ENP1 (Essential nuclear protein 1) in Saccharomyces cerevisiae

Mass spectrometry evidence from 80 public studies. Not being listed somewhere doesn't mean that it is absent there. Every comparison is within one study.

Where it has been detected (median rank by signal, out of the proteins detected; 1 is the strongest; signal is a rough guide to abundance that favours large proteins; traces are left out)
  cultured cells	#860 of 3200 (70 studies, middle half 670 to 1200)

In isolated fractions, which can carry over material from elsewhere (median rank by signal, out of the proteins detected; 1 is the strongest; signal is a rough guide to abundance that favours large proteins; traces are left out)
  cultured cells, ribosomes	#210 of 1900 (1 study)
  cultured cells, chromatin	#400 of 4300 (2 studies, 350 to 440)
  cultured cells, crude membranes	#600 of 3500 (1 study)
  cultured cells, 78,000 g pellet	#650 of 2800 (1 study)
  cultured cells, ER membranes, Rtn1 immunoisolation	#640 of 2300 (1 study)
  cultured cells, insoluble fraction	#750 of 3000 (2 studies, 600 to 900)
  cultured cells, soluble fraction	#680 of 2400 (2 studies, 610 to 750)
  cultured cells, nucleus	#840 of 3400 (1 study)

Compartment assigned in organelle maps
  nucleus	yeast cells

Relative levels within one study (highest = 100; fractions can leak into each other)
  fractions of cultured cells: whole 100, crude membranes 97, ER membranes, Rtn1 immunoisolation 67, carbonate-washed membranes 57
  fractions of cultured cells: 30 kDa filter retentate 100, 50 kDa filter retentate 36, 100 kDa filter retentate 16
  fractions of cultured cells: 78,000 g pellet 100, cytosol 89, 24,000 g pellet 62, 1,000 g pellet 47, down to 6,000 g pellet 35

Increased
  whi2 deletion vs wild type — Saccharomyces cerevisiae P1 strain colonies grown 4 days on GMA medium — 1.7× (n=3)
  psr1 psr2 double deletion vs wild type — Saccharomyces cerevisiae P1 strain colonies grown 4 days on GMA medium — 1.7× (n=3)
  30 min recovery vs YPE growth, wild type — Saccharomyces cerevisiae cells — 1.7× (n=3)
  2 h recovery vs YPE growth, wild type — Saccharomyces cerevisiae cells — 2.3× (n=3)

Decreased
  tunicamycin (4 h) vs untreated — wild-type Saccharomyces cerevisiae cells grown in SCD medium — 2.2× (n=4)
  tunicamycin (4 h) vs untreated, in rpn4 deletion cells — wild-type Saccharomyces cerevisiae cells grown in SCD medium — 1.7× (n=4)
  nitrogen limitation (C/N 30) vs carbon limitation — Saccharomyces cerevisiae chemostat cultures at dilution rate 0.2 per hour — 1.7× (n=2)
  nitrogen limitation (C/N 50) vs carbon limitation — Saccharomyces cerevisiae chemostat cultures at dilution rate 0.2 per hour — 2.2× (n=2)
  nitrogen limitation (C/N 115) vs carbon limitation — Saccharomyces cerevisiae chemostat cultures at dilution rate 0.2 per hour — 2.9× (n=2)
  42 °C for 60 min vs 25 °C, wild type — Saccharomyces cerevisiae cells — 2.5× (n=3)
  Hsf1 depletion with Msn2/Msn4 deletion vs control strain, at 42 °C for 30 min — Saccharomyces cerevisiae anchor-away strain cells — 1.6× (n=3)
  8 mM DTT (2 h) vs untreated — whole-cell homogenate of Saccharomyces cerevisiae (strain SSY122) cells grown in SCD medium — 1.6× (n=3)
  2 ug/ml tunicamycin (3 h) vs untreated — whole-cell homogenate of Saccharomyces cerevisiae (strain SSY122) cells grown in SCD medium — 1.8× (n=3)
  ethanol vs glucose as carbon source, wild type — Saccharomyces cerevisiae cells — 2.1× (n=4)

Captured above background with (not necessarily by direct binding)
  eGFP-Atg8 pull-down (wild-type Ede1) vs untagged control — anti-GFP pull-downs from rapamycin-treated Saccharomyces cerevisiae cells — 29× (n=4)
  eGFP-Atg8 pull-down (Ede1 AIM mutant) vs untagged control — anti-GFP pull-downs from rapamycin-treated Saccharomyces cerevisiae cells — 38× (n=4)
  eGFP-Atg8 pull-down vs untagged control — anti-GFP pull-downs from rapamycin-treated Saccharomyces cerevisiae cells — 2.1× (n=4)
  Pwp2-GFP pull-down vs GFP alone, both with empty vector — GFP-Trap pull-downs from baker's yeast cells — quantified only in Pwp2 ev (n=4)
  Pwp2-GFP pull-down vs GFP alone, both with b2-DHFR clogger induced — GFP-Trap pull-downs from baker's yeast cells — quantified only in Pwp2 clogger (n=4)
  Utp18-GFP pull-down vs GFP alone, both with empty vector — GFP-Trap pull-downs from baker's yeast cells — quantified only in Utp18 ev (n=4)
  Utp18-GFP pull-down vs GFP alone, both with b2-DHFR clogger induced — GFP-Trap pull-downs from baker's yeast cells — quantified only in Utp18 clogger (n=4)

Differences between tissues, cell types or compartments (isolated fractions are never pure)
  pellet vs supernatant fraction, unstressed — high-speed sedimentation fractions of cross-linked lysate of Saccharomyces cerevisiae cells expressing Myc-tagged Tpk3 — 3.8× higher (n=3)

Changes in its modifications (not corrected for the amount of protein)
  S172 phosphorylation (P38333): starvation vs exponential growth — Saccharomyces cerevisiae BY4741 cells — quantified only in Exponential (n=2)
  S81 phosphorylation (P38333): nitrogen starvation vs exponential growth, wild type — Saccharomyces cerevisiae wild-type cells grown in synthetic dextrose complete medium — 1.6× lower (n=6)